**Methanococcus maripaludis Inosine-5-monophosphate dehydrogenase (guaB) [Q6M0Y5]**

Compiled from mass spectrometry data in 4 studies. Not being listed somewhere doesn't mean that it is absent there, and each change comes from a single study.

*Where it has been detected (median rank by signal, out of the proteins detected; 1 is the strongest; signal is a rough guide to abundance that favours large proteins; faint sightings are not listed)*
* cultured cells  no. 82 of 710 (4 studies, 47 to 230)
* cultured cells (Methanococcus maripaludis with Desulfovibrio vulgaris)  no. 650 of 3000 (1 study)

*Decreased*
* syntrophic coculture of Methanococcus maripaludis and Desulfovibrio vulgaris | HR2 coculture sample 300 vs ancestral coculture | 4.3× (n=5)
* syntrophic coculture of Methanococcus maripaludis and Desulfovibrio vulgaris | HR2 coculture sample 1000 vs ancestral coculture | 4.6× (n=5)